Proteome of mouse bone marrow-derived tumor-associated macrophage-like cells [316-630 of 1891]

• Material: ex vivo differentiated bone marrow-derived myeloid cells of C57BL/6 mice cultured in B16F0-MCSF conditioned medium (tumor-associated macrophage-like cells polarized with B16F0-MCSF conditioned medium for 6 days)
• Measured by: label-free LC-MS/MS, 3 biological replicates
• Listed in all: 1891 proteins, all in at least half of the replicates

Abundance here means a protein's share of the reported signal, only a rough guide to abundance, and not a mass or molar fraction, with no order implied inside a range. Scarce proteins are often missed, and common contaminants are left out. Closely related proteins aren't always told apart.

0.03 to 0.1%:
{"Gene name": "Acaa1a", "Protein name": "3-ketoacyl-CoA thiolase A, peroxisomal"}
{"Gene name": "Acaa2", "Protein name": "3-ketoacyl-CoA thiolase, mitochondrial"}
{"Gene name": "Alox5ap", "Protein name": "Arachidonate 5-lipoxygenase-activating protein"}
{"Gene name": "Ap2b1", "Protein name": "AP-2 complex subunit beta"}
{"Gene name": "Asah1", "Protein name": "Acid ceramidase"}
{"Gene name": "Asns", "Protein name": "Asparagine synthetase [glutamine-hydrolyzing]"}
{"Gene name": "Atox1", "Protein name": "Copper transport protein ATOX1"}
{"Gene name": "Atp5mg", "Protein name": "ATP synthase F(0) complex subunit g, mitochondrial"}
{"Gene name": "Atp6v1h", "Protein name": "V-type proton ATPase subunit H"}
{"Gene name": "Cct7", "Protein name": "T-complex protein 1 subunit eta"}
{"Gene name": "Cd180", "Protein name": "CD180 antigen"}
{"Gene name": "Cd68", "Protein name": "Macrosialin"}
{"Gene name": "Chd4", "Protein name": "Chromodomain-helicase-DNA-binding protein 4"}
{"Gene name": "Cmpk1", "Protein name": "UMP-CMP kinase"}
{"Gene name": "Commd6", "Protein name": "COMM domain-containing protein 6"}
{"Gene name": "Copa", "Protein name": "Coatomer subunit alpha"}
{"Gene name": "Cox6b1", "Protein name": "Cytochrome c oxidase subunit 6B1"}
{"Gene name": "Ctsl", "Protein name": "Procathepsin L"}
{"Gene name": "Cybb", "Protein name": "NADPH oxidase 2"}
{"Gene name": "Dab2", "Protein name": "Disabled homolog 2"}
{"Gene name": "Dhrs1", "Protein name": "Dehydrogenase/reductase SDR family member 1"}
{"Gene name": "Dld", "Protein name": "Dihydrolipoyl dehydrogenase, mitochondrial"}
{"Gene name": "Dstn", "Protein name": "Destrin"}
{"Gene name": "Eef1b", "Protein name": "Elongation factor 1-beta"}
{"Gene name": "Ehd4", "Protein name": "EH domain-containing protein 4"}
{"Gene name": "Eif2s3x", "Protein name": "Eukaryotic translation initiation factor 2 subunit 3, X-linked"}
{"Gene name": "Eif3a", "Protein name": "Eukaryotic translation initiation factor 3 subunit A"}
{"Gene name": "Eif3f", "Protein name": "Eukaryotic translation initiation factor 3 subunit F"}
{"Gene name": "Eif3i", "Protein name": "Eukaryotic translation initiation factor 3 subunit I"}
{"Gene name": "Eif4a3", "Protein name": "Eukaryotic initiation factor 4A-III"}
{"Gene name": "Eif4h", "Protein name": "Eukaryotic translation initiation factor 4H"}
{"Gene name": "Eif5a", "Protein name": "Eukaryotic translation initiation factor 5A-1"}
{"Gene name": "Eno2", "Protein name": "Gamma-enolase"}
{"Gene name": "Etfb", "Protein name": "Electron transfer flavoprotein subunit beta"}
{"Gene name": "Fcer1g", "Protein name": "High affinity immunoglobulin epsilon receptor subunit gamma"}
{"Gene name": "Fermt3", "Protein name": "Fermitin family homolog 3"}
{"Gene name": "Fh", "Protein name": "Fumarate hydratase, mitochondrial"}
{"Gene name": "Flot1", "Protein name": "Flotillin-1"}
{"Gene name": "G3bp1", "Protein name": "Ras GTPase-activating protein-binding protein 1"}
{"Gene name": "Glb1", "Protein name": "Beta-galactosidase"}
{"Gene name": "Glrx", "Protein name": "Glutaredoxin-1"}
{"Gene name": "Gmfb", "Protein name": "Glia maturation factor beta"}
{"Gene name": "Gmfg", "Protein name": "Glia maturation factor gamma"}
{"Gene name": "Gnb2", "Protein name": "Guanine nucleotide-binding protein G(I)/G(S)/G(T) subunit beta-2"}
{"Gene name": "Gns", "Protein name": "N-acetylglucosamine-6-sulfatase"}
{"Gene name": "Gpd2", "Protein name": "Glycerol-3-phosphate dehydrogenase, mitochondrial"}
{"Gene name": "Grn", "Protein name": "Progranulin"}
{"Gene name": "Gsr", "Protein name": "Glutathione reductase, mitochondrial"}
{"Gene name": "H2-D1", "Protein name": "H-2 class I histocompatibility antigen, D-B alpha chain"}
{"Gene name": "H2ax", "Protein name": "Histone H2AX"}
{"Gene name": "H2az1", "Protein name": "Histone H2A.Z"}
{"Gene name": "Hmgb1", "Protein name": "High mobility group protein B1"}
{"Gene name": "Hmgb2", "Protein name": "High mobility group protein B2"}
{"Gene name": "Hmgcl", "Protein name": "Hydroxymethylglutaryl-CoA lyase, mitochondrial"}
{"Gene name": "Hprt1", "Protein name": "Hypoxanthine-guanine phosphoribosyltransferase"}
{"Gene name": "Hsd17b12", "Protein name": "Very-long-chain 3-oxoacyl-CoA reductase"}
{"Gene name": "Hsd17b4", "Protein name": "Peroxisomal multifunctional enzyme type 2"}
{"Gene name": "Ifitm3", "Protein name": "Interferon-induced transmembrane protein 3"}
{"Gene name": "Immt", "Protein name": "MICOS complex subunit Mic60"}
{"Gene name": "Lrrc59", "Protein name": "Leucine-rich repeat-containing protein 59"}
{"Gene name": "M6pr", "Protein name": "Cation-dependent mannose-6-phosphate receptor"}
{"Gene name": "Macroh2a1", "Protein name": "Core histone macro-H2A.1"}
{"Gene name": "Mapre1", "Protein name": "Microtubule-associated protein RP/EB family member 1"}
{"Gene name": "Mlkl", "Protein name": "Mixed lineage kinase domain-like protein"}
{"Gene name": "Mrc1", "Protein name": "Macrophage mannose receptor 1"}
{"Gene name": "Mtatp8", "Protein name": "ATP synthase F(0) complex subunit 8"}
{"Gene name": "Myl12b", "Protein name": "Myosin regulatory light chain 12B"}
{"Gene name": "Myo1g", "Protein name": "Unconventional myosin-Ig"}
{"Gene name": "Naca", "Protein name": "Nascent polypeptide-associated complex subunit alpha, muscle-specific form"}
{"Gene name": "Naga", "Protein name": "Alpha-N-acetylgalactosaminidase"}
{"Gene name": "Ncbp1", "Protein name": "Nuclear cap-binding protein subunit 1"}
{"Gene name": "Niban2", "Protein name": "Protein Niban 2"}
{"Gene name": "Npc1", "Protein name": "NPC intracellular cholesterol transporter 1"}
{"Gene name": "Npc2", "Protein name": "NPC intracellular cholesterol transporter 2"}
{"Gene name": "Npepps", "Protein name": "Puromycin-sensitive aminopeptidase"}
{"Gene name": "Nsf", "Protein name": "Vesicle-fusing ATPase"}
{"Gene name": "Nucb1", "Protein name": "Nucleobindin-1"}
{"Gene name": "Osbpl8", "Protein name": "Oxysterol-binding protein-related protein 8"}
{"Gene name": "Ostf1", "Protein name": "Osteoclast-stimulating factor 1"}
{"Gene name": "Pa2g4", "Protein name": "Proliferation-associated protein 2G4"}
{"Gene name": "Pfkp", "Protein name": "ATP-dependent 6-phosphofructokinase, platelet type"}
{"Gene name": "Pgm2", "Protein name": "Phosphopentomutase"}
{"Gene name": "Pi4ka", "Protein name": "Phosphatidylinositol 4-kinase alpha"}
{"Gene name": "Prdx4", "Protein name": "Peroxiredoxin-4"}
{"Gene name": "Psat1", "Protein name": "Phosphoserine aminotransferase"}
{"Gene name": "Psma1", "Protein name": "Proteasome subunit alpha type-1"}
{"Gene name": "Psma6", "Protein name": "Proteasome subunit alpha type-6"}
{"Gene name": "Psma7", "Protein name": "Proteasome subunit alpha type-7"}
{"Gene name": "Psmb4", "Protein name": "Proteasome subunit beta type-4"}
{"Gene name": "Psmb6", "Protein name": "Proteasome subunit beta type-6"}
{"Gene name": "Psmd3", "Protein name": "26S proteasome non-ATPase regulatory subunit 3"}
{"Gene name": "Psme2", "Protein name": "Proteasome activator complex subunit 2"}
{"Gene name": "Rab11b", "Protein name": "Ras-related protein Rab-11B"}
{"Gene name": "Rab14", "Protein name": "Ras-related protein Rab-14"}
{"Gene name": "Rdh12", "Protein name": "Retinol dehydrogenase 12"}
{"Gene name": "Rhoa", "Protein name": "Transforming protein RhoA"}
{"Gene name": "Rnf40", "Protein name": "E3 ubiquitin-protein ligase BRE1B"}
{"Gene name": "Rpl10", "Protein name": "Large ribosomal subunit protein uL16"}
{"Gene name": "Rpl23", "Protein name": "Large ribosomal subunit protein uL14"}
{"Gene name": "Rpl23a", "Protein name": "Large ribosomal subunit protein uL23"}
{"Gene name": "Rpl3", "Protein name": "Large ribosomal subunit protein uL3"}
{"Gene name": "Rpl5", "Protein name": "Large ribosomal subunit protein uL18"}
{"Gene name": "Rpl9", "Protein name": "Large ribosomal subunit protein uL6"}
{"Gene name": "Rps15", "Protein name": "Small ribosomal subunit protein uS19"}
{"Gene name": "Rps15a", "Protein name": "Small ribosomal subunit protein uS8"}
{"Gene name": "Rps17", "Protein name": "Small ribosomal subunit protein eS17"}
{"Gene name": "Rps5", "Protein name": "Small ribosomal subunit protein uS7"}
{"Gene name": "Rps6", "Protein name": "Small ribosomal subunit protein eS6"}
{"Gene name": "Rps8", "Protein name": "Small ribosomal subunit protein eS8"}
{"Gene name": "S100a11", "Protein name": "Protein S100-A11"}
{"Gene name": "Samhd1", "Protein name": "Deoxynucleoside triphosphate triphosphohydrolase SAMHD1"}
{"Gene name": "Scp2", "Protein name": "Sterol carrier protein 2"}
{"Gene name": "Sec31b", "Protein name": "Protein transport protein Sec31B"}
{"Gene name": "Septin2", "Protein name": "Septin-2"}
{"Gene name": "Serpinb6", "Protein name": "Serpin B6"}
{"Gene name": "Set", "Protein name": "Protein SET"}
{"Gene name": "Sgpl1", "Protein name": "Sphingosine-1-phosphate lyase 1"}
{"Gene name": "Sh3bgrl3", "Protein name": "SH3 domain-binding glutamic acid-rich-like protein 3"}
{"Gene name": "Sirpa", "Protein name": "Tyrosine-protein phosphatase non-receptor type substrate 1"}
{"Gene name": "Slc25a1", "Protein name": "Tricarboxylate transport protein, mitochondrial"}
{"Gene name": "Slc25a12", "Protein name": "Electrogenic aspartate/glutamate antiporter SLC25A12, mitochondrial"}
{"Gene name": "Slc25a5", "Protein name": "ADP/ATP translocase 2"}
{"Gene name": "Slc3a2", "Protein name": "Amino acid transporter heavy chain SLC3A2"}
{"Gene name": "Son", "Protein name": "Protein SON"}
{"Gene name": "Sqor", "Protein name": "Sulfide:quinone oxidoreductase, mitochondrial"}
{"Gene name": "Srsf7", "Protein name": "Serine/arginine-rich splicing factor 7"}
{"Gene name": "Stab1", "Protein name": "Stabilin-1"}
{"Gene name": "Stmn1", "Protein name": "Stathmin"}
{"Gene name": "Syncrip", "Protein name": "Heterogeneous nuclear ribonucleoprotein Q"}
{"Gene name": "Tardbp", "Protein name": "TAR DNA-binding protein 43"}
{"Gene name": "Tars3", "Protein name": "Threonine--tRNA ligase 2, cytoplasmic"}
{"Gene name": "Tgm2", "Protein name": "Protein-glutamine gamma-glutamyltransferase 2"}
{"Gene name": "Tmod3", "Protein name": "Tropomodulin-3"}
{"Gene name": "Tmsb4x", "Protein name": "Thymosin beta-4"}
{"Gene name": "Tpp1", "Protein name": "Tripeptidyl-peptidase 1"}
{"Gene name": "Tufm", "Protein name": "Elongation factor Tu, mitochondrial"}
{"Gene name": "Ube2n", "Protein name": "Ubiquitin-conjugating enzyme E2 N"}
{"Gene name": "Vasp", "Protein name": "Vasodilator-stimulated phosphoprotein"}
{"Gene name": "Vdac3", "Protein name": "Non-selective voltage-gated ion channel VDAC3"}
{"Gene name": "Vps35", "Protein name": "Vacuolar protein sorting-associated protein 35"}
{"Gene name": "Vwa5a", "Protein name": "von Willebrand factor A domain-containing protein 5A"}
{"Gene name": "Wdr82", "Protein name": "WD repeat-containing protein 82"}
{"Gene name": "Ywhaq", "Protein name": "14-3-3 protein theta"}

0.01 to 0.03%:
{"Gene": "Aars1", "Protein name": "Alanine--tRNA ligase, cytoplasmic"}
{"Gene": "Abhd12", "Protein name": "Lysophosphatidylserine lipase ABHD12"}
{"Gene": "Acad10", "Protein name": "Acyl-CoA dehydrogenase family member 10"}
{"Gene": "Acat1", "Protein name": "Acetyl-CoA acetyltransferase, mitochondrial"}
{"Gene": "Acly", "Protein name": "ATP-citrate synthase"}
{"Gene": "Acot7", "Protein name": "Cytosolic acyl coenzyme A thioester hydrolase"}
{"Gene": "Actbl2", "Protein name": "Beta-actin-like protein 2"}
{"Gene": "Actn1", "Protein name": "Alpha-actinin-1"}
{"Gene": "Actr1a", "Protein name": "Alpha-centractin"}
{"Gene": "Ahcy", "Protein name": "Adenosylhomocysteinase"}
{"Gene": "Ahsa1", "Protein name": "Activator of 90 kDa heat shock protein ATPase homolog 1"}
{"Gene": "Alyref", "Protein name": "THO complex subunit 4"}
{"Gene": "Anp32b", "Protein name": "Acidic leucine-rich nuclear phosphoprotein 32 family member B"}
{"Gene": "Anxa11", "Protein name": "Annexin A11"}
{"Gene": "Anxa7", "Protein name": "Annexin A7"}
{"Gene": "Apeh", "Protein name": "Acylamino-acid-releasing enzyme"}
{"Gene": "Arcn1", "Protein name": "Coatomer subunit delta"}
{"Gene": "Arf1", "Protein name": "ADP-ribosylation factor 1"}
{"Gene": "Asph", "Protein name": "Aspartyl/asparaginyl beta-hydroxylase"}
{"Gene": "Atic", "Protein name": "Bifunctional purine biosynthesis protein ATIC"}
{"Gene": "Atp1b3", "Protein name": "Sodium/potassium-transporting ATPase subunit beta-3"}
{"Gene": "Atp2a2", "Protein name": "Sarcoplasmic/endoplasmic reticulum calcium ATPase 2"}
{"Gene": "Atp5mf", "Protein name": "ATP synthase F(0) complex subunit f, mitochondrial"}
{"Gene": "Basp1", "Protein name": "Brain acid soluble protein 1"}
{"Gene": "Bcap31", "Protein name": "B-cell receptor-associated protein 31"}
{"Gene": "Bcat2", "Protein name": "Branched-chain-amino-acid aminotransferase, mitochondrial"}
{"Gene": "Blvra", "Protein name": "Biliverdin reductase A"}
{"Gene": "Btf3", "Protein name": "Transcription factor BTF3"}
{"Gene": "Capns1", "Protein name": "Calpain small subunit 1"}
{"Gene": "Cd177", "Protein name": "CD177 antigen"}
{"Gene": "Cdc37", "Protein name": "Hsp90 co-chaperone Cdc37"}
{"Gene": "Clta", "Protein name": "Clathrin light chain A"}
{"Gene": "Cox6c", "Protein name": "Cytochrome c oxidase subunit 6C"}
{"Gene": "Cox7a2", "Protein name": "Cytochrome c oxidase subunit 7A2, mitochondrial"}
{"Gene": "Ctsc", "Protein name": "Dipeptidyl peptidase 1"}
{"Gene": "Cyb5a", "Protein name": "Cytochrome b5"}
{"Gene": "Cyc1", "Protein name": "Cytochrome c1, heme protein, mitochondrial"}
{"Gene": "Dars1", "Protein name": "Aspartate--tRNA ligase, cytoplasmic"}
{"Gene": "Dbnl", "Protein name": "Drebrin-like protein"}
{"Gene": "Ddx17", "Protein name": "Probable ATP-dependent RNA helicase DDX17"}
{"Gene": "Ddx39b", "Protein name": "Spliceosome RNA helicase Ddx39b"}
{"Gene": "Dhx9", "Protein name": "ATP-dependent RNA helicase A"}
{"Gene": "Dlst", "Protein name": "Dihydrolipoyllysine-residue succinyltransferase component of 2-oxoglutarate dehydrogenase complex, mitochondrial"}
{"Gene": "Dpy30", "Protein name": "Protein dpy-30 homolog"}
{"Gene": "Eea1", "Protein name": "Early endosome antigen 1"}
{"Gene": "Efhd2", "Protein name": "EF-hand domain-containing protein D2"}
{"Gene": "Eftud2", "Protein name": "116 kDa U5 small nuclear ribonucleoprotein component"}
{"Gene": "Eif3b", "Protein name": "Eukaryotic translation initiation factor 3 subunit B"}
{"Gene": "Eif3d", "Protein name": "Eukaryotic translation initiation factor 3 subunit D"}
{"Gene": "Eif3e", "Protein name": "Eukaryotic translation initiation factor 3 subunit E"}
{"Gene": "Eif3g", "Protein name": "Eukaryotic translation initiation factor 3 subunit G"}
{"Gene": "Eif3h", "Protein name": "Eukaryotic translation initiation factor 3 subunit H"}
{"Gene": "Eif5b", "Protein name": "Eukaryotic translation initiation factor 5B"}
{"Gene": "Elane", "Protein name": "Neutrophil elastase"}
{"Gene": "Eloc", "Protein name": "Elongin-C"}
{"Gene": "Ero1a", "Protein name": "ERO1-like protein alpha"}
{"Gene": "Erp44", "Protein name": "Endoplasmic reticulum resident protein 44"}
{"Gene": "Ezr", "Protein name": "Ezrin"}
{"Gene": "Fdps", "Protein name": "Farnesyl pyrophosphate synthase"}
{"Gene": "Fkbp2", "Protein name": "Peptidyl-prolyl cis-trans isomerase FKBP2"}
{"Gene": "Flnb", "Protein name": "Filamin-B"}
{"Gene": "Fmnl1", "Protein name": "Formin-like protein 1"}
{"Gene": "Ftl1", "Protein name": "Ferritin light chain 1"}
{"Gene": "Galns", "Protein name": "N-acetylgalactosamine-6-sulfatase"}
{"Gene": "Gars1", "Protein name": "Glycine--tRNA ligase"}
{"Gene": "Gclm", "Protein name": "Glutamate--cysteine ligase regulatory subunit"}
{"Gene": "Got1", "Protein name": "Aspartate aminotransferase, cytoplasmic"}
{"Gene": "H1-5", "Protein name": "Histone H1.5"}
{"Gene": "H3-5", "Protein name": "Histone H3.3C"}
{"Gene": "Hadhb", "Protein name": "Trifunctional enzyme subunit beta, mitochondrial"}
{"Gene": "Hibadh", "Protein name": "3-hydroxyisobutyrate dehydrogenase, mitochondrial"}
{"Gene": "Hmox2", "Protein name": "Heme oxygenase 2"}
{"Gene": "Idh3a", "Protein name": "Isocitrate dehydrogenase [NAD] subunit alpha, mitochondrial"}
{"Gene": "Inpp5d", "Protein name": "Phosphatidylinositol 3,4,5-trisphosphate 5-phosphatase 1"}
{"Gene": "Ipo5", "Protein name": "Importin-5"}
{"Gene": "Itgb1", "Protein name": "Integrin beta-1"}
{"Gene": "Ivd", "Protein name": "Isovaleryl-CoA dehydrogenase, mitochondrial"}
{"Gene": "Kctd12", "Protein name": "BTB/POZ domain-containing protein KCTD12"}
{"Gene": "Khdrbs1", "Protein name": "KH domain-containing, RNA-binding, signal transduction-associated protein 1"}
{"Gene": "Lcn2", "Protein name": "Neutrophil gelatinase-associated lipocalin"}
{"Gene": "Lrrc25", "Protein name": "Leucine-rich repeat-containing protein 25"}
{"Gene": "Man2b1", "Protein name": "Lysosomal alpha-mannosidase"}
{"Gene": "Manf", "Protein name": "Mesencephalic astrocyte-derived neurotrophic factor"}
{"Gene": "Mapk3", "Protein name": "Mitogen-activated protein kinase 3"}
{"Gene": "Mcm3", "Protein name": "DNA replication licensing factor MCM3"}
{"Gene": "Mdh1", "Protein name": "Malate dehydrogenase, cytoplasmic"}
{"Gene": "Mpp1", "Protein name": "55 kDa erythrocyte membrane protein"}
{"Gene": "Mrpl2", "Protein name": "Large ribosomal subunit protein uL2m"}
{"Gene": "Mrpl45", "Protein name": "Large ribosomal subunit protein mL45"}
{"Gene": "Myof", "Protein name": "Myoferlin"}
{"Gene": "Nap1l4", "Protein name": "Nucleosome assembly protein 1-like 4"}
{"Gene": "Napa", "Protein name": "Alpha-soluble NSF attachment protein"}
{"Gene": "Ncf1", "Protein name": "Neutrophil cytosol factor 1"}
{"Gene": "Ncf2", "Protein name": "Neutrophil cytosol factor 2"}
{"Gene": "Ncf4", "Protein name": "Neutrophil cytosol factor 4"}
{"Gene": "Ngp", "Protein name": "Neutrophilic granule protein"}
{"Gene": "Niban1", "Protein name": "Protein Niban 1"}
{"Gene": "Oxct1", "Protein name": "Succinyl-CoA:3-ketoacid coenzyme A transferase 1, mitochondrial"}
{"Gene": "Paics", "Protein name": "Bifunctional phosphoribosylaminoimidazole carboxylase/phosphoribosylaminoimidazole succinocarboxamide synthetase"}
{"Gene": "Pcbp2", "Protein name": "Poly(rC)-binding protein 2"}
{"Gene": "Pdhb", "Protein name": "Pyruvate dehydrogenase E1 component subunit beta, mitochondrial"}
{"Gene": "Pdxk", "Protein name": "Pyridoxal kinase"}
{"Gene": "Pgls", "Protein name": "6-phosphogluconolactonase"}
{"Gene": "Plbd2", "Protein name": "Putative phospholipase B-like 2"}
{"Gene": "Plin3", "Protein name": "Perilipin-3"}
{"Gene": "Plp2", "Protein name": "Proteolipid protein 2"}
{"Gene": "Prex1", "Protein name": "Phosphatidylinositol 3,4,5-trisphosphate-dependent Rac exchanger 1 protein"}
{"Gene": "Prkar1a", "Protein name": "cAMP-dependent protein kinase type I-alpha regulatory subunit"}
{"Gene": "Prpf19", "Protein name": "Pre-mRNA-processing factor 19"}
{"Gene": "Psma4", "Protein name": "Proteasome subunit alpha type-4"}
{"Gene": "Psma5", "Protein name": "Proteasome subunit alpha type-5"}
{"Gene": "Psmb3", "Protein name": "Proteasome subunit beta type-3"}
{"Gene": "Psmc2", "Protein name": "26S proteasome regulatory subunit 7"}
{"Gene": "Psmc3", "Protein name": "26S proteasome regulatory subunit 6A"}
{"Gene": "Psmc4", "Protein name": "26S proteasome regulatory subunit 6B"}
{"Gene": "Psmc6", "Protein name": "26S proteasome regulatory subunit 10B"}
{"Gene": "Psme1", "Protein name": "Proteasome activator complex subunit 1"}
{"Gene": "Rab1b", "Protein name": "Ras-related protein Rab-1B"}
{"Gene": "Ranbp1", "Protein name": "Ran-specific GTPase-activating protein"}
{"Gene": "Rap1b", "Protein name": "Ras-related protein Rap-1b"}
{"Gene": "Rhog", "Protein name": "Rho-related GTP-binding protein RhoG"}
{"Gene": "Rnf13", "Protein name": "E3 ubiquitin-protein ligase RNF13"}
{"Gene": "Rpl10a", "Protein name": "Large ribosomal subunit protein uL1"}
{"Gene": "Rpl13a", "Protein name": "Large ribosomal subunit protein uL13"}
{"Gene": "Rpl22", "Protein name": "Large ribosomal subunit protein eL22"}
{"Gene": "Rpl26", "Protein name": "Large ribosomal subunit protein uL24"}
{"Gene": "Rpl27a", "Protein name": "Large ribosomal subunit protein uL15"}
{"Gene": "Rpl7a", "Protein name": "Large ribosomal subunit protein eL8"}
{"Gene": "Rpl8", "Protein name": "Large ribosomal subunit protein uL2"}
{"Gene": "Rps10", "Protein name": "Small ribosomal subunit protein eS10"}
{"Gene": "Rps18", "Protein name": "Small ribosomal subunit protein uS13"}
{"Gene": "Rps21", "Protein name": "Small ribosomal subunit protein eS21"}
{"Gene": "Rps28", "Protein name": "Small ribosomal subunit protein eS28"}
{"Gene": "Rtcb", "Protein name": "RNA-splicing ligase RtcB homolog"}
{"Gene": "Rtn3", "Protein name": "Reticulon-3"}
{"Gene": "Ryr1", "Protein name": "Ryanodine receptor 1"}
{"Gene": "S100a6", "Protein name": "Protein S100-A6"}
{"Gene": "Sarg", "Protein name": "Specifically androgen-regulated gene protein"}
{"Gene": "Sdcbp", "Protein name": "Syntenin-1"}
{"Gene": "Sdf2l1", "Protein name": "Stromal cell-derived factor 2-like protein 1"}
{"Gene": "Sdha", "Protein name": "Succinate dehydrogenase [ubiquinone] flavoprotein subunit, mitochondrial"}
{"Gene": "Serbp1", "Protein name": "SERPINE1 mRNA-binding protein 1"}
{"Gene": "Slc25a13", "Protein name": "Electrogenic aspartate/glutamate antiporter SLC25A13, mitochondrial"}
{"Gene": "Smc4", "Protein name": "Structural maintenance of chromosomes protein 4"}
{"Gene": "Snap23", "Protein name": "Synaptosomal-associated protein 23"}
{"Gene": "Snrpe", "Protein name": "Small nuclear ribonucleoprotein E"}
{"Gene": "Snx1", "Protein name": "Sorting nexin-1"}
{"Gene": "Snx3", "Protein name": "Sorting nexin-3"}
{"Gene": "Srrm2", "Protein name": "Serine/arginine repetitive matrix protein 2"}
{"Gene": "Ssr4", "Protein name": "Translocon-associated protein subunit delta"}
{"Gene": "St13", "Protein name": "Hsc70-interacting protein"}
{"Gene": "Stat1", "Protein name": "Signal transducer and activator of transcription 1"}
{"Gene": "Stip1", "Protein name": "Stress-induced-phosphoprotein 1"}
{"Gene": "Stx7", "Protein name": "Syntaxin-7"}
{"Gene": "Surf4", "Protein name": "Surfeit locus protein 4"}
{"Gene": "Tapbp", "Protein name": "Tapasin"}
{"Gene": "Tmed9", "Protein name": "Transmembrane emp24 domain-containing protein 9"}
{"Gene": "Trim28", "Protein name": "Transcription intermediary factor 1-beta"}
{"Gene": "Tuba4a", "Protein name": "Tubulin alpha-4A chain"}
{"Gene": "Tubb2a", "Protein name": "Tubulin beta-2A chain"}
{"Gene": "Txnl1", "Protein name": "Thioredoxin-like protein 1"}
{"Gene": "Ube2l3", "Protein name": "Ubiquitin-conjugating enzyme E2 L3"}
{"Gene": "Ugp2", "Protein name": "UTP--glucose-1-phosphate uridylyltransferase"}
{"Gene": "Uqcrc1", "Protein name": "Cytochrome b-c1 complex subunit 1, mitochondrial"}
{"Gene": "Usp14", "Protein name": "Ubiquitin carboxyl-terminal hydrolase 14"}
{"Gene": "Usp5", "Protein name": "Ubiquitin carboxyl-terminal hydrolase 5"}
{"Gene": "Utp18", "Protein name": "U3 small nucleolar RNA-associated protein 18 homolog"}
{"Gene": "Vapa", "Protein name": "Vesicle-associated membrane protein-associated protein A"}
{"Gene": "Vars1", "Protein name": "Valine--tRNA ligase"}
{"Gene": "Vav1", "Protein name": "Proto-oncogene vav"}
{"Gene": "Vcl", "Protein name": "Vinculin"}
{"Gene": "Wnk1", "Protein name": "Serine/threonine-protein kinase WNK1"}